## Proteins in human blood plasma after perchloric acid depletion, measured by label-free DIA (1 to 187 of 561)

Human plasma was treated with perchloric acid, which precipitates most abundant proteins. Highly glycosylated and small acid-soluble proteins stay in the supernatant, which was then digested and analysed by data-independent acquisition mass spectrometry. The approach aims to reduce the dominance of albumin and immunoglobulins and so reach deeper into the plasma proteome.

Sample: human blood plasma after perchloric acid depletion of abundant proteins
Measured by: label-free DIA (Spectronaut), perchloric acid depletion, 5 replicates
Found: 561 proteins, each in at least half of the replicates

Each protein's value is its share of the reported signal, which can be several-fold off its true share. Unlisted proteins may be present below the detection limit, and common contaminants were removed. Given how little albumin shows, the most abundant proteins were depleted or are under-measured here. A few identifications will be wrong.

ORM1 [P02763]: 15%; APOA2 [P02652]: 9.9%; TTR [P02766]: 6.4%; HPX [P02790]: 5.9%; ORM2 [P19652]: 5%; APOH [P02749]: 4.7%; SERPINA1 [P01009]: 4.4%; APOC1 [P02654]: 3.8%; SERPINA3 [P01011]: 3.5%; FGA [P02671]: 3.4%; HP [P00738]: 3%; C4A [P0C0L4]: 2.9%.
APOC3 [P02656]: 2.7%; APOA1 [P02647]: 2.3%; PPBP [P02775]: 2.2%; APOD [P05090]: 1.8%; SERPINC1 [P01008]: 1.8%; KNG1 [P01042]: 1.8%; C3 [P01024]: 1.6%; SERPING1 [P05155]: 1.3%; SELENOP [P49908]: 1.2%; ALB [P02768]: 1.2%; IGLC2/IGLC3 [P0DOY2]: 0.75%; CLU [P10909]: 0.72%.
IGHA2 [P01877]: 0.71%; SERPINF2 [P08697]: 0.64%; SERPINA6 [P08185]: 0.53%; AHSG [P02765]: 0.53%; APOC2 [P02655]: 0.49%; AMBP [P02760]: 0.48%; IGHA1 [P01876]: 0.48%; TMSB10 [P63313]: 0.4%; FGB [P02675]: 0.38%; PTGDS [P41222]: 0.35%; IGFBP3 [P17936]: 0.31%; ATRN [O75882]: 0.24%.
SELL [P14151]: 0.23%; IGHG1 [P01857]: 0.22%; SERPINA7 [P05543]: 0.22%; VTN [P04004]: 0.18%; PRG4 [Q92954]: 0.17%; SAA4 [P35542]: 0.16%; SERPINA5 [P05154]: 0.16%; LRG1 [P02750]: 0.15%; SERPINA4 [P29622]: 0.15%; IGLL5 [B9A064]: 0.14%; AZGP1 [P25311]: 0.14%; CD44 [P16070]: 0.11%.
AFM [P43652]: 0.11%; IGKC [P01834]: 0.1%; LYVE1 [Q9Y5Y7]: 0.1%; HRG [P04196]: 0.093%; TMSB4X [P62328]: 0.09%; LPA [P08519]: 0.084%; LAMP2 [P13473]: 0.076%; BASP1 [P80723]: 0.074%; CFI [P05156]: 0.072%; BCHE [P06276]: 0.066%; APOE [P02649]: 0.065%; MMRN2 [Q9H8L6]: 0.061%.
ICAM2 [P13598]: 0.059%; C1RL [Q9NZP8]: 0.058%; LUM [P51884]: 0.057%; UBB/UBC/RPS27A/… [P0CG47]: 0.056%; HEG1 [Q9ULI3]: 0.055%; IGHV4-34 [P06331]: 0.053%; HBA1 [P69905]: 0.052%; HPR [P00739]: 0.051%; ITIH4 [Q14624]: 0.048%; A2M [P01023]: 0.047%; FETUB [Q9UGM5]: 0.046%; SERPIND1 [P05546]: 0.046%.
CST6 [Q15828]: 0.044%; ICAM1 [P05362]: 0.042%; IGLC7 [A0M8Q6]: 0.041%; TF [P02787]: 0.039%; APOA4 [P06727]: 0.039%; FGG [P02679]: 0.038%; CFHR3 [Q02985]: 0.037%; FCGR3A [P08637]: 0.037%; PVR [P15151]: 0.037%; PI16 [Q6UXB8]: 0.036%; LCN2 [P80188]: 0.036%; PTPRJ [Q12913]: 0.033%.
KIT [P10721]: 0.032%; GC [P02774]: 0.032%; TGOLN2 [O43493]: 0.032%; IGHG2 [P01859]: 0.032%; SPARCL1 [Q14515]: 0.031%; IL1RAP [Q9NPH3]: 0.031%; CPN2 [P22792]: 0.03%; CHL1 [O00533]: 0.029%; TXN [P10599]: 0.029%; JCHAIN [P01591]: 0.028%; COL5A2 [P05997]: 0.028%; MENT [Q9BUN1]: 0.028%.
ECM1 [Q16610]: 0.028%; FSTL1 [Q12841]: 0.028%; PODXL [O00592]: 0.028%; HBB [P68871]: 0.028%; IGLV8-61 [A0A075B6I0]: 0.026%; FGL2 [Q14314]: 0.025%; SPINK5 [Q9NQ38]: 0.025%; LAMP1 [P11279]: 0.025%; S100A9 [P06702]: 0.025%; IGLV1-51 [P01701]: 0.024%; IGFBP4 [P22692]: 0.024%; IGKV3-15 [P01624]: 0.023%.
C2 [P06681]: 0.023%; PLXDC2 [Q6UX71]: 0.023%; GOLM1 [Q8NBJ4]: 0.022%; SPP1 [P10451]: 0.022%; APOC4 [P55056]: 0.022%; CD99 [P14209]: 0.021%; SNCA [P37840]: 0.021%; CFP [P27918]: 0.021%; LSAMP [Q13449]: 0.02%; GUCA2A [Q02747]: 0.02%; IGHV5-51 [A0A0C4DH38]: 0.02%; GM2A [P17900]: 0.02%.
COLEC11 [Q9BWP8]: 0.02%; LOX [P28300]: 0.019%; C1QC [P02747]: 0.019%; SCGB1A1 [P11684]: 0.018%; A1BG [P04217]: 0.018%; FN1 [P02751]: 0.018%; GPLD1 [P80108]: 0.018%; CSF1R [P07333]: 0.018%; S100A8 [P05109]: 0.017%; CCL14 [Q16627]: 0.017%; IGHM [P01871]: 0.017%; IGLV3-25 [P01717]: 0.017%.
BPIFB1 [Q8TDL5]: 0.017%; PLTP [P55058]: 0.017%; PON1 [P27169]: 0.016%; PROS1 [P07225]: 0.016%; NEGR1 [Q7Z3B1]: 0.016%; ICOSLG [O75144]: 0.016%; CCDC126 [Q96EE4]: 0.016%; CADM1 [Q9BY67]: 0.016%; IGLV2-11 [P01706]: 0.016%; F5 [P12259]: 0.015%; IGKV3-20 [P01619]: 0.015%; CAMP [P49913]: 0.015%.
IGKV1-5 [P01602]: 0.015%; ALCAM [Q13740]: 0.015%; IGLV3-21 [P80748]: 0.015%; ACTB/ACTG1 [P60709]: 0.015%; MMRN1 [Q13201]: 0.014%; IGHV3-72 [A0A0B4J1Y9]: 0.014%; OGN [P20774]: 0.014%; AGT [P01019]: 0.014%; IL18BP [O95998]: 0.014%; COL1A1 [P02452]: 0.014%; ICAM3 [P32942]: 0.014%; PRH1 [P02810]: 0.014%.
CHGA [P10645]: 0.014%; ABI3BP [Q7Z7G0]: 0.013%; PIK3IP1 [Q96FE7]: 0.013%; SIRPA [P78324]: 0.013%; CEACAM8 [P31997]: 0.013%; CCL5 [P13501]: 0.013%; NCAM1 [P13591]: 0.013%; CDH5 [P33151]: 0.013%; IGHV5-10-1 [A0A0J9YXX1]: 0.013%; CLEC3B [P05452]: 0.012%; APCS [P02743]: 0.012%; ECRG4 [Q9H1Z8]: 0.012%.
BST1 [Q10588]: 0.012%; ZYX [Q15942]: 0.011%; FGFR1 [P11362]: 0.011%; C1QB [P02746]: 0.011%; MARCKS [P29966]: 0.011%; CFB [P00751]: 0.011%; PIGR [P01833]: 0.011%; CD58 [P19256]: 0.011%; COL1A2 [P08123]: 0.011%; PROCR [Q9UNN8]: 0.011%; APOM [O95445]: 0.01%; SHBG [P04278]: 0.01%.
GPNMB [Q14956]: 0.01%; RNASE2 [P10153]: 0.0099%; COL3A1 [P02461]: 0.0099%; PRB4 [P10163]: 0.0098%; CSF1 [P09603]: 0.0098%; APOF [Q13790]: 0.0096%; KLKB1 [P03952]: 0.0095%.

Alpha-1-acid glycoproteins (ORM1 and ORM2), small apolipoproteins (APOA2, APOC1, APOC3), transthyretin and hemopexin head the list, consistent with their solubility in acid. Albumin falls to about 1% and IgG heavy chain to a fraction of a percent, showing how strongly the precipitation removes these proteins.